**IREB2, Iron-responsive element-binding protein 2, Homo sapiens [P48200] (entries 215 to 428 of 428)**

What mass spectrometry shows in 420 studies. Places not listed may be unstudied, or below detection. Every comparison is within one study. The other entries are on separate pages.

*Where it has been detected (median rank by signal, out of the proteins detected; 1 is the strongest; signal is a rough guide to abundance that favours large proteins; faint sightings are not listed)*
HFFF2 cells: #4000 of 6700 (1 study)
MFM223 and MDA-MB-231 cells: #4000 of 6900 (1 study)
SH-SY5Y cells: #4500 of 8600 (8 studies, middle half 3500 to 5700)
Panc 10.05 cells: #3600 of 5500 (1 study)
valve interstitial cells: #4300 of 7600 (1 study)
BT-20 cells: #4400 of 8100 (1 study)
PANC-1 cells: #4200 of 7200 (4 studies, 3300 to 4800)
Mast97 cells: #4600 of 8700 (1 study)
iPSC-derived macrophages: #4800 of 9100 (1 study)
iPSC-derived neurons: #4300 of 7400 (2 studies, 4000 to 4500)
LNCaP AI cells: #4100 of 6700 (1 study)
Merkel cell carcinoma xenograft tumor (Homo sapiens with Mus musculus): #5200 of 11000 (1 study)
SU.86.86 cells: #4500 of 7900 (1 study)
choroid plexus organoids: #4000 of 6300 (1 study)
SW620 cells: #4200 of 6800 (3 studies, 3600 to 4200)
SW1990 cells: #4300 of 7000 (1 study)
VCaP cells: #4300 of 7100 (1 study)
T-REx-293 cells: #4900 of 8900 (1 study)
HT-1080 cells: #4800 of 8900 (1 study)
ovarian tumor: #4700 of 8100 (2 studies, 3200 to 6100)
induced hepatocytes: #4000 of 5900 (1 study)
mesenchymal stem cells: #4100 of 6300 (1 study)
fibroblasts (Homo sapiens with Murine respirovirus): #4500 of 7300 (1 study)
cerebral organoids: #4500 of 7300 (2 studies, 4400 to 4500)
MEL202 R625G-DEG cells: #4600 of 7900 (1 study)
SW1463 cells: #4900 of 8600 (1 study)
iPSC-derived cardiac cells: #4300 of 6800 (1 study)
fibroblasts: #4500 of 7300 (1 study)
mammary xenograft tumor (Homo sapiens with Mus musculus): #4700 of 8100 (1 study)
sperm: #4300 of 6800 (2 studies, 3400 to 5200)
SK-MEL-2 cells: #4700 of 8000 (1 study)
TT cells: #4800 of 8100 (1 study)
NCI-H660 cells: #5200 of 9500 (1 study)
adrenal gland: #4200 of 6300 (1 study)
iPSC-derived retinal pigment epithelium: #4600 of 7600 (1 study)
MCF10A cells: #4900 of 8300 (2 studies, 3900 to 5800)
cultured breast cell line: #4500 of 6900 (1 study)
GP2d cells: #4200 of 6200 (1 study)
SaOS-2 cells: #4500 of 7000 (1 study)
A-498 cells: #4600 of 7400 (1 study)
22Rv1 cells: #4500 of 7000 (2 studies, 4000 to 5100)
iPSC-derived astrocytes (Homo sapiens with JC polyomavirus): #4800 of 7600 (1 study)
SNU-423 cells: #4500 of 6600 (1 study)
KCNR cells: #5200 of 8700 (1 study)
medulloblastoma tumor: #5100 of 8300 (1 study)
embryonic stem cells: #5400 of 9300 (2 studies, 4900 to 6000)
skin organoid epidermis: #4800 of 7100 (1 study)
colon organoids: #4900 of 7400 (1 study)
trophectoderm-like cells: #5300 of 8600 (1 study)
placenta barrier model: #4900 of 7200 (1 study)
iPSC-derived cardiomyocytes: #5400 of 8600 (2 studies, 3600 to 7100)
pancreatic neuroendocrine neoplasm: #4900 of 7000 (1 study)
LPS141 cells: #5400 of 8200 (1 study)
head and neck squamous cell carcinoma tumor: #5800 of 9200 (1 study)
induced neurons: #5700 of 8700 (2 studies, 4800 to 6700)
cultured cancer cells: #5700 of 8300 (1 study)
Flp-In T-REx 293 cells: #5700 of 8300 (1 study)

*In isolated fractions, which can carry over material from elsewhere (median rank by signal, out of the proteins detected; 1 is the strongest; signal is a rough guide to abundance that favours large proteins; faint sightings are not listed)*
Jurkat cells, extracellular vesicles: #680 of 3600 (1 study)
Huh7 cells, cytoplasm: #1500 of 5700 (1 study)

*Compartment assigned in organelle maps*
cytosol: NCI-H2009 cells, HEK293 cells, SGBS adipocytes
cytosol, including cytoskeleton: NCI-H322 cells

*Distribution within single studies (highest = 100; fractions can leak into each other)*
BT-20 cells 100, SUM149PT cells 73, T47D cells 61, HCC1419 cells 61, down to MDA-MB-157 cells 37
HCC1599 cells 100, MDA-MB-468 cells 56, MDA-MB-453 cells 53, BT-549 cells 51, down to MDA-MB-231 cells 37
foreskin fibroblasts 100, embryoid bodies 86, induced pluripotent stem cells 56
HT-29 cells 100, RKO cells 35, induced pluripotent stem cells 32
foreskin fibroblasts 100, embryoid bodies 82, embryonic stem cells 52
SKM-1 cells 100, UT-7 cells 87, MOLM-13 cells 79, ME-1 cells 73, down to KG-1a cells 27
MOLT-14 cells 100, MOLT-13 cells 85, NALM-6 cells 84, MOLT-17 cells 77, down to LC4-1 cells 25
COR-L24 cells 100, SU.86.86 cells 28, TT cells 28, KYSE-270 cells 2
CAL-33 cells 100, Jurkat cells 86, HEK293T cells 85, SK-N-AS cells 43
HCT116 cells 100, U2OS cells 79, RPE1 cells 36, HEK293T cells 35
HuH-1 cells 100, Hep3B cells 82, PLC/PRF/5 cells 61, HuH-6 cells 48, down to SNU-387 cells 7
AsPC-1 cells 100, HPAC cells 52, PANC-1 cells 30, Panc 10.05 cells 30, down to MIA PaCa-2 cells 18
HuH-1 cells 100, Hep3B cells 82, PLC/PRF/5 cells 61, Huh-6 cells 47, down to PH5CH-LTm cells 5
fractions of neural stem cells: cytosol 100, whole 89, nucleus 43

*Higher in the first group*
human A375 melanoma cells; A922500 (DGAT1 inhibitor, 72 h) vs untreated: 3-fold (n=3)
human A375 melanoma cells; riboflavin-deficient vs 1 µM riboflavin medium, 96 h: 1.9-fold (n=5)
human A375 melanoma cells; riboflavin-deficient vs 1 µM riboflavin medium, 144 h: 1.9-fold (n=5)
human A375 melanoma cells; CR-1-31-B (10 nM, 36 h) vs DMSO: 4.1-fold (n=4)
BRAF-inhibitor-resistant human A375R melanoma cells selected with PLX4032; CR-1-31-B (10 nM, 36 h) vs DMSO: 3.4-fold (n=4)
primary B cells isolated from human peripheral blood and cultured; EBV infection (4 days) vs uninfected: 1.6-fold (n=3)
primary B cells isolated from human peripheral blood and cultured; EBV infection (7 days) vs uninfected: 1.4-fold (n=3)
primary B cells isolated from human peripheral blood and cultured; EBV infection (14 days) vs uninfected: 1.4-fold (n=3)
surgically resected breast tissue from patients with triple-negative breast cancer; triple-negative breast tumor vs matched adjacent non-tumor tissue: 3.1-fold (n=9)
human C3A hepatocellular carcinoma cells; 3D culture vs 2D culture: 1.9-fold (n=3)
human Calu-3 cells; SARS-CoV-2 infection (24 h) vs mock: 1.4-fold (n=3)
primary human coronary artery endothelial cells cultured for 7 days; 1% O2 vs 20% O2 for 7 days: 1.7-fold (n=5)
10-week cortical organoids differentiated from human induced pluripotent stem cells vs human induced pluripotent stem cells (UCLiOO017-A-1 line); cortical organoids (BrainPhys medium) vs undifferentiated iPSCs: quantified only in BrainPhys organoid (n=3)
cultured human cells; covalent PIN1 inhibitor CL41 vs DMSO: 1.3-fold (n=2)
embryoid bodies differentiated from human hi12 iPSCs vs human hi12 induced pluripotent stem cells; embryoid bodies vs iPSCs: 1.5-fold (n=3)
embryoid bodies differentiated from human H9 embryonic stem cells vs human H9 embryonic stem cells; embryoid body differentiation vs undifferentiated stem cells: 1.5-fold (n=3)
human Hap1 cells; chloroquine vs untreated: 5-fold (n=2)
human Hap1 cells; chloroquine vs untreated, both DDI2 knockout: 5.9-fold (n=2)
human HCC827 lung adenocarcinoma cells; gefitinib-resistant HCC827/GR vs parental HCC827: 1.8-fold (n=3)
human HEK293 cells; MFN2-FLAG re-expression vs MFN2 knockout: 1.5-fold (n=5)
human HEK293 cells; AOX expression in COX6B1 knockout vs COX6B1 knockout: 1.9-fold (n=3)
human HEK293T cells; MLN4924 (2 µM, 6 h) vs DMSO: 2.4-fold (n=3)
human HEK293T cells; MLN4924 (2 µM, 24 h) vs DMSO: 4.1-fold (n=3)
human HEK293T cells; chronic heat stress 39 °C for 1 day vs 37 °C, wild type: 1.6-fold (n=3)
human HEK293T cells; chronic heat stress 39 °C for 1 day vs 37 °C, Hsp90α knockout: 2.1-fold (n=3)
human HT-1080 fibrosarcoma cells; elesclomol with CuCl2 vs vehicle (DMSO): 1.4-fold (n=3)
human HT-1080 fibrosarcoma cells; RSL3 vs vehicle (DMSO): 1.5-fold (n=3)
proliferative early-passage human IMR90 lung fibroblasts; Inflachromene (5 days) vs untreated: 1.9-fold (n=3)
proliferative early-passage human IMR90 lung fibroblasts; serum starvation (0.01% FBS, 1 day) vs complete medium: 1.6-fold (n=3)
macrophages differentiated from human induced pluripotent stem cells; IFNγ plus LPS (48 h) vs untreated: 3.7-fold (n=3)
macrophages differentiated from human induced pluripotent stem cells; IFNγ plus LPS vs IL-4 (48 h): 2.5-fold (n=3)
human Ff-I01 iPSCs differentiated into hepatocyte-like cells in 2D culture; day 21 of differentiation vs day 0 iPSCs: 2.4-fold (n=3)
human K029A melanoma cells; pitavastatin (24 h) vs DMSO, in BRAF-inhibitor resistant cells: 1.3-fold (n=3)
chronically BRAF-inhibitor adapted human K029A melanoma cells; pitavastatin (24 h) vs DMSO, in LacZ-expressing cells: 1.4-fold (n=3)
human MCF-7 breast cancer cells; FGF2 (24 h) vs control: 1.7-fold (n=3)
human MCF-7 breast cancer cells; Melbourne Medium vs conventional DMEM, both in 2D culture: 1.8-fold (n=4)
human MDA-MB-231 triple-negative breast cancer cells; TR-57 (150 nM, 48 h) vs DMSO vehicle: 2.3-fold (n=11)
primary human myotubes differentiated in culture from skeletal muscle myoblasts in serum-free medium; day 10 vs day 1 of differentiation, without IGF1: 1.9-fold (n=4)
primary human myotubes differentiated in culture from skeletal muscle myoblasts in serum-free medium; day 10 vs day 1 of differentiation, with IGF1: 2.8-fold (n=4)
human OE33 oesophageal adenocarcinoma cells; radioresistant OE33R vs parental radiosensitive OE33P: 2.4-fold (n=4)
human PANC-1 pancreatic cancer cells; RMC-7977 (168 h) vs DMSO: 4.6-fold (n=3)
human PC3 prostate cancer cells vs human RWPE-1 benign prostate epithelial cells; PC3 prostate cancer cells vs benign RWPE-1 cells, both in MEM: 1.7-fold (n=3)
human SH-SY5Y neuroblastoma cells; differentiated vs undifferentiated, wild type: 1.8-fold (n=3)
human SH-SY5Y neuroblastoma cells; differentiation for 10 days vs undifferentiated, wild type: 1.9-fold (n=3)
human SK-MEL-2 melanoma cells; CDS2 knockout vs control sgRNA: 1.6-fold (n=4)
human SW1222 colorectal cancer cells; hypoxia vs normoxia, both at pH 7.4: 2.4-fold (n=3)
human SW1222 colorectal cancer cells; hypoxia vs normoxia, both at pH 6.4: 2.8-fold (n=3)
human TOV-112D ovarian cancer cells treated with transfection reagent; tRNALeu(TAA) transfection vs no tRNA, both with 100 nM camptothecin: 1.7-fold (n=3)
human naive pluripotent stem cells differentiated in 2D culture toward trophectoderm; 2% DMSO vs N2B27 medium without DMSO: 1.5-fold
human umbilical vein endothelial cells (HUVEC) cultured under flow or static conditions; laminar shear stress vs static: 2.1-fold (n=4)
human umbilical vein endothelial cells (HUVEC) cultured under flow or static conditions; oscillatory shear stress vs static: 1.9-fold (n=4)
human VCaP prostate cancer cells after 2 days in hormone-deprived medium; 1 nM R1881 for 28 h vs DMSO: 2.1-fold (n=3)

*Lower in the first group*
migrasomes purified from human 786-O renal carcinoma cells; ITM2B knockdown vs control: 1.9-fold (n=3)
human A549 cells; PR8 virus with NS1 F103/M106 infection vs mock: 1.8-fold (n=6)
human A549 lung adenocarcinoma cells; bleomycin (60 ug/mL, 72 h) vs DMSO control: 1.7-fold (n=5)
human A549 lung carcinoma cells; cisplatin vs dimethylformamide vehicle: 1.8-fold (n=5)
human A549-ACE2 cells; tubercidin vs DMSO, SARS-CoV infected: 1.6-fold (n=4)
extracellular vesicles isolated from human amniotic fluid; term vs second trimester gestation: 6.8-fold (n=6)
cultured human brain endothelial cells; interferon gamma vs untreated: 2.7-fold (n=3)
primary normal human bronchial epithelial cells (NHBE) grown in culture; SARS-CoV-2 infection vs mock, both vehicle-treated: 1.6-fold (n=6)
choroid plexus organoids grown from a human stem cell line; 1% O2 for 24 h then 24 h normoxia vs healthy normoxia: 1.6-fold (n=9)
cultured human cells; FBL knockdown vs scrambled control, 96 h: 1.4-fold (n=3)
human DU145 prostate cancer cells; GC7 vs untreated: 1.7-fold (n=3)
human HCCLM3 hepatocellular carcinoma cells; TGFB1 (10 ng/mL, 48 h) vs untreated: 1.6-fold (n=3)
human HCT116 colon cancer cells; 40 µM berberine vs DMSO control: quantified only in control (n=3, technical repeats)
human HEK-293 cells; ferric ammonium citrate vs vehicle: 2.4-fold (n=3)
human HEK293 cells; BI03058451 (1 µM, 24 h) vs DMSO: 1.9-fold (n=3)
human HEK293 cells; cycloheximide (100 µg/ml, 24 h) vs DMSO: 1.8-fold (n=3)
human HEK293 cells; CC-885 (1 µM, 24 h) vs DMSO: 1.7-fold (n=3)
human HEK293 cells; MFN2 knockout vs wild type: 1.7-fold (n=5)
human HEK293 cells; COX6B1 knockout vs wild type: 3.4-fold (n=3)
human HEK293 cells; ATP5F1B knockout vs wild type: 2.2-fold (n=3)
human HEK293T cells; DMAC1 knockout vs wild type: quantified only in wild type (n=3)
human HEK293T cells; NDUFA8 knockout vs wild type: 2.1-fold (n=3)
human HEK293T cells; NDUFAF4 knockout vs wild type: 2.6-fold (n=3)
human HEK293T cells; NDUFB3 knockout vs wild type: 2.7-fold (n=3); this study has 2 more such comparisons
human HEK293T cells; MG132 vs DMSO in complete medium: 2.3-fold (n=4)
human HEK293T cells; MG132 vs DMSO in cysteine-free medium: 1.6-fold (n=4)
human hematopoietic stem cells cultured ex vivo; day 11 vs day 7 of culture: 3.3-fold (n=4)
human HL-60 acute myeloid leukemia cells; venetoclax-azacitidine resistant subline vs parental: 2-fold (n=4)
human HL-60 clone 15 cells; sodium butyrate (0.5 mM, 5 days) vs undifferentiated: 2.2-fold (n=4)
human HL-60 clone 15 cells; sodium butyrate plus IL-5 (5 days) vs undifferentiated: 2.6-fold (n=4)
human Huh7 hepatoma cells; 1 mM FAC vs untreated: 2.4-fold (n=4)
human Huh7 hepatoma cells; 10 mM FAC vs untreated: 2-fold (n=4)
human Huh7 hepatoma cells; 1 mM FAC with copper vs untreated: 2.4-fold (n=4)
NP-40-soluble fraction of human IMR90 lung fibroblasts; replicative senescent vs proliferative: 1.8-fold (n=4)
NP-40-soluble fraction of human IMR90 lung fibroblasts; replicative senescent vs proliferative, both ATP-supplemented: 1.6-fold (n=4)
total lysate of human IMR90 lung fibroblasts; replicative senescent vs proliferative: 1.5-fold (n=4)
H9 human embryonic stem cells differentiating into induced neurons by NGN2 induction; day 2 vs day 0 of neuronal differentiation: 1.4-fold (n=2)
H9 human embryonic stem cells differentiating into induced neurons by NGN2 induction; day 4 vs day 0 of neuronal differentiation: 1.6-fold (n=2)
H9 human embryonic stem cells differentiating into induced neurons by NGN2 induction; day 6 vs day 0 of neuronal differentiation: 1.3-fold (n=2)
human iPSC-derived (KOLF2.1J) neurons differentiated for 21 days; HSV-1 (MOI 1, 5 days) vs mock infection: 2-fold (n=3)
human K029A melanoma cells; pitavastatin plus GGPP vs pitavastatin alone, in BRAF-inhibitor resistant cells: 1.6-fold (n=3)
human MCF-7 breast cancer cells; human plasma-like medium vs conventional DMEM, both in 2D culture: 3.9-fold (n=4)
human MCF-7 breast cancer cells; 3T3-L1A-derived extracellular vesicles (2 µg/ml, 48 h) vs untreated: 1.5-fold (n=9)
human MCF7 breast cancer cells; tamoxifen-resistant (TAMR) vs parental, both serum-starved and unstimulated: 1.6-fold (n=3)
human MCF7 breast cancer cells; long-term estrogen-deprived (LTED) cells in their own estrogen-free medium vs parental cells in normal medium: 1.6-fold (n=3)
human MCF7 breast cancer cells; tamoxifen-resistant (TAMR) cells with 4-hydroxytamoxifen vs parental cells in normal medium: 1.6-fold (n=3)
human MDA-MB-231 breast cancer cells; CD44 siRNA knockdown vs control: 1.4-fold (n=3)
human MDA-MB-231 breast cancer cells; palbociclib (7 days) vs DMSO, in serum-containing medium: 1.4-fold (n=2)
human MOLM-14 acute myeloid leukemia cells; 100 nM crenolanib vs DMSO control: 2-fold (n=3)
human MOLM-14 acute myeloid leukemia cells; crenolanib plus HPI-1 combination vs DMSO control: 1.5-fold (n=3)
in vitro polarized macrophages derived from blood monocytes of healthy donors; M1 polarization (LPS + IFN-gamma) vs M2 polarization (IL-4 + IL-13): 2.1-fold (n=3)
monocyte-derived myeloid cells from healthy human blood donors; CAF-induced MDSC vs immature dendritic cells: 3.5-fold (n=3)
human OCI-AML3 acute myeloid leukemia cells with doxycycline-induced sgRNA expression; ALAS1 sgRNA vs scrambled sgRNA, 6 days after doxycycline: 1.8-fold (n=4)
human OCI-Ly18 diffuse large B cell lymphoma cells; DOT1L inhibitor plus EZH2 inhibitor vs DMSO: 1.9-fold (n=4)
human pancreatic ductal adenocarcinoma cells; JWJ-01-306 (5 days) vs DMSO: 1.8-fold (n=3)
pancreatic cells differentiated in vitro from human embryonic stem cell line HUES8; day 59 duct-like organoids vs day 13 pancreatic progenitors: 1.4-fold (n=3)
human PaTu-8902 pancreatic cancer cells; 500 nM brequinar (7 days) vs DMSO: 1.5-fold (n=3)
human PaTu-8902 pancreatic cancer cells; 5 uM brequinar (7 days) vs DMSO: 1.5-fold (n=3)
human PaTu-8988T pancreatic cancer cells; 500 nM brequinar (24 h) vs DMSO: 1.7-fold (n=3)
human PaTu-8988T pancreatic cancer cells; 5 uM brequinar (24 h) vs DMSO: 2.7-fold (n=3)
human induced pluripotent stem cell-derived retinal pigment epithelium monolayers; 12 h after enzymatic dissociation vs undissociated monolayer: 1.5-fold (n=3)
human SEM B-cell acute lymphoblastic leukemia cells carrying an auxin-inducible degron on CTCF; CTCF degradation by IAA (48 h) vs untreated: 1.3-fold (n=3)
human SW620 colorectal adenocarcinoma cells vs human SW480 colorectal adenocarcinoma cells; SW620 vs SW480 cells: 2-fold (n=3)
undifferentiated human THP-1 monocytic cells; 20 nm ammonium gold nanoparticles (15 µg/mL, 24 h) vs untreated: 2.9-fold (n=3)
human U1 promonocytic cells latently infected with HIV-1; DON vs untreated: 1.8-fold (n=3)
human U1 promonocytic cells latently infected with HIV-1; DON plus prostratin vs untreated: 1.7-fold (n=3)
human U251 glioblastoma cells under continuous temozolomide treatment; temozolomide for 3 days vs untreated: 1.6-fold (n=5)
human U251 glioblastoma cells under continuous temozolomide treatment; temozolomide for 6 days vs untreated: 1.6-fold (n=5)
human U937 promonocytic cells; DON vs untreated: 1.7-fold (n=3)
human U937 promonocytic cells; DON plus prostratin vs untreated: 2-fold (n=3)

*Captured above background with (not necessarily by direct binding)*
streptavidin pull-downs of biotinylated proteins from human cells with doxycycline-inducible TurboID fusions; RAF1 catalytic domain-TurboID vs GFP-TurboID, both in full medium: 7-fold (n=3)
streptavidin pull-downs of APEX2-biotinylated proteins from human HEK293T cells; late endosome/lysosome APEX2 (LAMTOR1) vs cytosolic APEX2 (NES): 7.1-fold (n=3)

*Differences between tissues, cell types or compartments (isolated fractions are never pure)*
Homo sapiens; primary adipocytes vs stromal vascular fraction: 3.3-fold lower (n=7)
Homo sapiens CD4+ T cells; nucleus vs cytosol, resting cells: 3.7-fold lower (n=3)
Homo sapiens CD4+ T cells; membrane/organelle fraction vs cytosol, resting cells: 2.8-fold lower (n=3)
Homo sapiens; cultured fibroblasts vs cultured keratinocytes: 6.7-fold lower (n=5)
Homo sapiens; fibroblasts vs iPSCs: 1.7-fold higher (n=3)
Homo sapiens; foreskin fibroblasts vs H9 embryonic stem cells: 1.9-fold higher (n=3)
Homo sapiens; HepG2 cells vs PH5CH hepatocytes: 2.2-fold higher (n=3)
Homo sapiens; HT-29 cells vs iPSCs: 3.1-fold higher (n=3)
Homo sapiens; HUVECs vs iPSCs: 3.4-fold higher (n=3)
Homo sapiens; KURAMOCHI vs CAOV3 cells: 4.5-fold lower (n=6)
human neural stem cells; nucleus vs whole cell input: 2-fold lower (n=4)
human neural stem cells; nucleus vs cytosol: 2.2-fold lower (n=4)
Homo sapiens; whole adipose tissue vs stromal vascular fraction: 1.8-fold lower (n=7)

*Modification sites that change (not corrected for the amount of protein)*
S177 phosphorylation (P48200): human BL-2 Burkitt lymphoma cells; 30 min anti-IgM stimulation vs unstimulated, both with DMSO solvent: 5.8-fold higher (n=2)
S180 phosphorylation (P48200): human BL-2 Burkitt lymphoma cells; 30 min anti-IgM stimulation vs unstimulated, both with DMSO solvent: 2.1-fold higher (n=2)